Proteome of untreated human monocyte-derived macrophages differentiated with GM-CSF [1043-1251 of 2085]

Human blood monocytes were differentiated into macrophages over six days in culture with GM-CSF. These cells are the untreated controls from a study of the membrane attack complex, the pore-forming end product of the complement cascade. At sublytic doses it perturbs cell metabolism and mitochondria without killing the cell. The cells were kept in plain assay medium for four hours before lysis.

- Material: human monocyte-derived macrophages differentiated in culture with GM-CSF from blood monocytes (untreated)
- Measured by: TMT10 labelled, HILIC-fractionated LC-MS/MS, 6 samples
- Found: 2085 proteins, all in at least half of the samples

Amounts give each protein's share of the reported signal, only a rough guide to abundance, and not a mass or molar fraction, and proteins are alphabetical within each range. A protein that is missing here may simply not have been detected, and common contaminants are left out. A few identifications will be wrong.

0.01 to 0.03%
Alpha-1B-glycoprotein (A1BG) [P04217]; Lysophosphatidylserine lipase ABHD12 (ABHD12) [Q8N2K0]; Golgi resident protein GCP60 (ACBD3) [Q9H3P7]; Angiotensin-converting enzyme (ACE) [P12821]; Acyl-coenzyme A thioesterase 13 (ACOT13) [Q9NPJ3]; Low molecular weight phosphotyrosine protein phosphatase (ACP1) [P24666]; Lysosomal acid phosphatase (ACP2) [P11117]; Double-stranded RNA-specific adenosine deaminase (ADAR) [P55265]; Adenylosuccinate lyase (ADSL) [P30566].
Aminoacyl tRNA synthase complex-interacting multifunctional protein 2 (AIMP2) [Q13155]; Aldehyde dehydrogenase family 16 member A1 (ALDH16A1) [Q8IZ83]; Arachidonate 5-lipoxygenase-activating protein (ALOX5AP) [P20292]; Apoptosis inhibitor 5 (API5) [Q9BZZ5]; Apolipoprotein L2 (APOL2) [Q9BQE5]; ADP-ribosylation factor 4 (ARF4) [P18085]; Rho GTPase-activating protein 17 (ARHGAP17) [Q68EM7]; Rho GTPase-activating protein 25 (ARHGAP25) [P42331]; Rho guanine nucleotide exchange factor 7 (ARHGEF7) [Q14155].
ADP-ribosylation factor-like protein 8B (ARL8B) [Q9NVJ2]; Copper transport protein ATOX1 (ATOX1) [O00244]; V-type proton ATPase subunit S1 (ATP6AP1) [Q15904]; V-type proton ATPase 116 kDa subunit a 1 (ATP6V0A1) [Q93050]; V-type proton ATPase subunit F (ATP6V1F) [Q16864]; V-type proton ATPase subunit G 1 (ATP6V1G1) [O75348]; Protein BRICK1 (BRK1) [Q8WUW1]; Transcription factor BTF3 homolog 4 (BTF3L4) [Q96K17]; Tyrosine-protein kinase BTK (BTK) [Q06187].
Cysteine--tRNA ligase, cytoplasmic (CARS1) [P49589]; Girdin (CCDC88A) [Q3V6T2]; CD81 antigen (CD81) [P60033]; SLAM family member 5 (CD84) [Q9UIB8]; Cold-inducible RNA-binding protein (CIRBP) [Q14011]; UMP-CMP kinase (CMPK1) [P30085]; Calponin-2 (CNN2) [Q99439]; Protein canopy homolog 3 (CNPY3) [Q9BT09]; COP9 signalosome complex subunit 2 (COPS2) [P61201].
COP9 signalosome complex subunit 6 (COPS6) [Q7L5N1]; Cytochrome c oxidase subunit 7C, mitochondrial (COX7C) [P15954]; Cysteine-rich protein 1 (CRIP1) [P50238]; Beta/gamma crystallin domain-containing protein 1 (CRYBG1) [Q9Y4K1]; Casein kinase II subunit beta (CSNK2B) [P67870]; Lysosomal protective protein (CTSA) [P10619]; Dipeptidyl peptidase 1 (CTSC) [P53634]; Cathepsin Z (CTSZ) [Q9UBR2]; Probable ATP-dependent RNA helicase DDX17 (DDX17) [Q92841].
Protein DEK (DEK) [P35659]; Delta(24)-sterol reductase (DHCR24) [Q15392]; Dihydrolipoyllysine-residue acetyltransferase component of pyruvate dehydrogenase complex, mitochondrial (DLAT) [P10515]; Dihydrolipoyl dehydrogenase, mitochondrial (DLD) [P09622]; DnaJ homolog subfamily B member 1 (DNAJB1) [P25685]; Dedicator of cytokinesis protein 10 (DOCK10) [Q96BY6]; Protein DOP1B (DOP1B) [Q9Y3R5]; Cytoplasmic dynein 1 intermediate chain 2 (DYNC1I2) [Q13409]; Dynein light chain roadblock-type 1 (DYNLRB1) [Q9NP97].
Translation initiation factor eIF2B subunit alpha (EIF2B1) [Q14232]; Eukaryotic translation initiation factor 4H (EIF4H) [Q15056]; ELAV-like protein 1 (ELAVL1) [Q15717]; Engulfment and cell motility protein 2 (ELMO2) [Q96JJ3]; Emerin (EMD) [P50402]; Enolase-phosphatase E1 (ENOPH1) [Q9UHY7]; Band 4.1-like protein 1 (EPB41L1) [Q9H4G0]; Band 4.1-like protein 2 (EPB41L2) [O43491]; Endoplasmic reticulum metallopeptidase 1 (ERMP1) [Q7Z2K6].
Protein EVI2B (EVI2B) [P34910]; High affinity immunoglobulin epsilon receptor subunit gamma (FCER1G) [P30273]; Tyrosine-protein kinase Fgr (FGR) [P09769]; Peptidyl-prolyl cis-trans isomerase FKBP2 (FKBP2) [P26885]; Protein farnesyltransferase/geranylgeranyltransferase type-1 subunit alpha (FNTA) [P49354]; Ferritin light chain (FTL) [P02792]; 1,4-alpha-glucan-branching enzyme (GBE1) [Q04446]; Glutamine synthetase (GLUL) [P15104]; GMP synthase [glutamine-hydrolyzing] (GMPS) [P49915].
Guanine nucleotide-binding protein G(I)/G(S)/G(T) subunit beta-1 (GNB1) [P62873]; Glutathione reductase, mitochondrial (GSR) [P00390]; Glycogenin-1 (GYG1) [P46976]; Histone H2A.V (H2AZ2/H2AZ1) [Q71UI9]; Histone H2B type 2-E (H2BC21/H2BC3/H2BC17/…) [Q16778]; Hydroxyacylglutathione hydrolase, mitochondrial (HAGH) [Q16775]; 3-hydroxyisobutyryl-CoA hydrolase, mitochondrial (HIBCH) [Q6NVY1]; HLA class II histocompatibility antigen, DR alpha chain (HLA-DRA) [P01903]; Hydroxymethylglutaryl-CoA lyase, mitochondrial (HMGCL) [P35914].
Heterogeneous nuclear ribonucleoprotein H3 (HNRNPH3) [P31942]; Heterochromatin protein 1-binding protein 3 (HP1BP3) [Q5SSJ5]; Estradiol 17-beta-dehydrogenase 11 (HSD17B11) [Q8NBQ5]; Huntingtin (HTT) [P42858]; Pro-interleukin-16 (IL16) [Q14005]; Inositol monophosphatase 1 (IMPA1) [P29218]; Phosphatidylinositol 3,4,5-trisphosphate 5-phosphatase 1 (INPP5D) [Q92835]; Inosine triphosphate pyrophosphatase (ITPA) [Q9BY32]; Voltage-gated potassium channel subunit beta-2 (KCNAB2) [Q13303].
Importin subunit alpha-3 (KPNA4) [O00629]; Galectin-8 (LGALS8) [O00214]; Legumain (LGMN) [Q99538]; Acyl-protein thioesterase 1 (LYPLA1) [O75608]; Acyl-protein thioesterase 2 (LYPLA2) [O95372]; Protein mago nashi homolog (MAGOH/MAGOHB) [P61326]; Dual specificity mitogen-activated protein kinase kinase 3 (MAP2K3) [P46734]; Microtubule-associated protein RP/EB family member 2 (MAPRE2) [Q15555]; NADP-dependent malic enzyme (ME1) [P48163].
Mannosyl-oligosaccharide glucosidase (MOGS) [Q13724]; Motile sperm domain-containing protein 2 (MOSPD2) [Q8NHP6]; Large ribosomal subunit protein bL12m (MRPL12) [P52815]; Large ribosomal subunit protein mL44 (MRPL44) [Q9H9J2]; Bifunctional methylenetetrahydrofolate dehydrogenase/cyclohydrolase, mitochondrial (MTHFD2) [P13995]; N-alpha-acetyltransferase 15, NatA auxiliary subunit (NAA15) [Q9BXJ9]; Putative neutrophil cytosol factor 1B (NCF1B/NCF1/NCF1C) [A6NI72]; BOS complex subunit NCLN (NCLN) [Q969V3]; Protein NDRG1 (NDRG1) [Q92597].
NADH dehydrogenase [ubiquinone] 1 alpha subcomplex subunit 10, mitochondrial (NDUFA10) [O95299]; NADH dehydrogenase [ubiquinone] 1 alpha subcomplex subunit 5 (NDUFA5) [Q16718]; NADH dehydrogenase [ubiquinone] iron-sulfur protein 2, mitochondrial (NDUFS2) [O75306]; Ubiquitin-like protein NEDD8 (NEDD8) [Q15843]; Na(+)/H(+) exchange regulatory cofactor NHE-RF1 (NHERF1) [O14745]; Neurolysin, mitochondrial (NLN) [Q9BYT8]; Normal mucosa of esophagus-specific gene 1 protein (NMES1) [Q9C002]; Sterol-4-alpha-carboxylate 3-dehydrogenase, decarboxylating (NSDHL) [Q15738]; Nuclear transport factor 2 (NUTF2) [P61970].
Platelet-activating factor acetylhydrolase IB subunit alpha2 (PAFAH1B2) [P68402]; Pyruvate dehydrogenase E1 component subunit beta, mitochondrial (PDHB) [P11177]; Prefoldin subunit 5 (PFDN5) [Q99471]; Phosphoglucomutase-1 (PGM1) [P36871]; Phosphoinositide 3-kinase adapter protein 1 (PIK3AP1) [Q6ZUJ8]; Peptidyl-prolyl cis-trans isomerase NIMA-interacting 1 (PIN1) [Q13526]; Phosphatidylinositol transfer protein alpha isoform (PITPNA) [Q00169]; Presequence protease, mitochondrial (PITRM1) [Q5JRX3]; Mitochondrial-processing peptidase subunit beta (PMPCB) [O75439].
Inositol hexakisphosphate and diphosphoinositol-pentakisphosphate kinase 2 (PPIP5K2) [O43314]; Serine/threonine-protein phosphatase PP1-beta catalytic subunit (PPP1CB) [P62140]; Serine/threonine-protein phosphatase 2A 55 kDa regulatory subunit B alpha isoform (PPP2R2A) [P63151]; Calcineurin subunit B type 1 (PPP3R1) [P63098]; Pre-mRNA-processing-splicing factor 8 (PRPF8) [Q6P2Q9]; Proteasome subunit beta type-1 (PSMB1) [P20618]; Proteasome subunit beta type-7 (PSMB7) [Q99436]; 26S proteasome non-ATPase regulatory subunit 10 (PSMD10) [O75832]; Ras-related protein Rab-13 (RAB13) [P51153].
Ras-related protein Rab-1B (RAB1B) [Q9H0U4]; Ras-related protein Rab-31 (RAB31) [Q13636]; Ras-related protein Rab-32 (RAB32) [Q13637]; Ras-related protein Rab-35 (RAB35) [Q15286]; Rab3 GTPase-activating protein non-catalytic subunit (RAB3GAP2) [Q9H2M9]; Ras-related C3 botulinum toxin substrate 1 (RAC1/RAC3) [P63000]; Protein RCC2 (RCC2) [Q9P258]; Regulator of cell cycle RGCC (RGCC) [Q9H4X1]; Ribonuclease T2 (RNASET2) [O00584].
Large ribosomal subunit protein eL34 (RPL34) [P49207]; Large ribosomal subunit protein eL38 (RPL38) [P63173]; Small ribosomal subunit protein uS8 (RPS15A) [P62244]; Small ribosomal subunit protein eS21 (RPS21) [P63220]; Small ribosomal subunit protein uS12 (RPS23) [P62266]; Small ribosomal subunit protein eS24 (RPS24) [P62847]; Small ribosomal subunit protein eS26 (RPS26/RPS26P11) [P62854]; RUN and FYVE domain-containing protein 1 (RUFY1) [Q96T51]; Protein S100-A8 (S100A8) [P05109].
SUMO-activating enzyme subunit 1 (SAE1) [Q9UBE0]; Small COPII coat GTPase SAR1B (SAR1B) [Q9Y6B6]; SAP domain-containing ribonucleoprotein (SARNP) [P82979]; Secretory carrier-associated membrane protein 2 (SCAMP2) [O15127]; Syndecan-2 (SDC2) [P34741]; Succinate dehydrogenase [ubiquinone] iron-sulfur subunit, mitochondrial (SDHB) [P21912]; Protein sel-1 homolog 1 (SEL1L) [Q9UBV2]; Selenoprotein F (SELENOF) [O60613]; Alpha-1-antichymotrypsin (SERPINA3) [P01011].
S-phase kinase-associated protein 1 (SKP1) [P63208]; Neutral amino acid transporter A (SLC1A4) [P43007]; ADP/ATP translocase 3 (SLC25A6) [P12236]; U5 small nuclear ribonucleoprotein 200 kDa helicase (SNRNP200) [O75643]; U1 small nuclear ribonucleoprotein 70 kDa (SNRNP70) [P08621]; Small nuclear ribonucleoprotein Sm D2 (SNRPD2) [P62316]; Sorting nexin-27 (SNX27) [Q96L92]; Sorting nexin-6 (SNX6) [Q9UNH7]; Sorting nexin-8 (SNX8) [Q9Y5X2].
Superoxide dismutase [Mn], mitochondrial (SOD2) [P04179]; Sorbitol dehydrogenase (SORD) [Q00796]; Sortilin (SORT1) [Q99523]; C-Jun-amino-terminal kinase-interacting protein 4 (SPAG9) [O60271]; Sepiapterin reductase (SPR) [P35270]; Signal recognition particle subunit SRP68 (SRP68) [Q9UHB9]; Serine/arginine-rich splicing factor 3 (SRSF3) [P84103]; Translocon-associated protein subunit gamma (SSR3) [Q9UNL2]; Translocon-associated protein subunit delta (SSR4) [P51571].
Signal transducer and activator of transcription 6 (STAT6) [P42226]; Stathmin-2 (STMN2) [Q93045]; Dolichyl-diphosphooligosaccharide--protein glycosyltransferase subunit STT3B (STT3B) [Q8TCJ2]; Activated RNA polymerase II transcriptional coactivator p15 (SUB1) [P53999]; Succinate--CoA ligase [GDP-forming] subunit beta, mitochondrial (SUCLG2) [Q96I99]; Inactive C-alpha-formylglycine-generating enzyme 2 (SUMF2) [Q8NBJ7]; Small ubiquitin-related modifier 3 (SUMO3) [P55854]; Tubulin-folding cofactor B (TBCB) [Q99426]; Thromboxane-A synthase (TBXAS1) [P24557].
Transmembrane emp24 domain-containing protein 5 (TMED5) [Q9Y3A6]; Toll-interacting protein (TOLLIP) [Q9H0E2]; Mitochondrial import receptor subunit TOM70 (TOMM70) [O94826]; Thioredoxin domain-containing protein 17 (TXNDC17) [Q9BRA2]; SUMO-activating enzyme subunit 2 (UBA2) [Q9UBT2]; Ubiquitin-like modifier-activating enzyme 6 (UBA6) [A0AVT1]; Ubiquitin-like modifier-activating enzyme 7 (UBA7) [P41226]; Ubiquitin-associated protein 2-like (UBAP2L) [Q14157]; Ubiquitin-conjugating enzyme E2 D3 (UBE2D3/UBE2D2) [P61077].
NEDD8-conjugating enzyme Ubc12 (UBE2M) [P61081]; Ubiquitin-conjugating enzyme E2 variant 1 (UBE2V1/UBE2V2) [Q13404]; Ubiquitin carboxyl-terminal hydrolase isozyme L3 (UCHL3) [P15374]; E3 UFM1-protein ligase 1 (UFL1) [O94874]; UDP-glucose 6-dehydrogenase (UGDH) [O60701]; Uridine 5'-monophosphate synthase (UMPS) [P11172]; Regulator of nonsense transcripts 1 (UPF1) [Q92900]; Uroporphyrinogen decarboxylase (UROD) [P06132]; Vacuolar protein sorting-associated protein 41 homolog (VPS41) [P49754].
Actin nucleation-promoting factor WAS (WAS) [P42768]; WASH complex subunit 2A (WASHC2A/WASHC2C) [Q641Q2].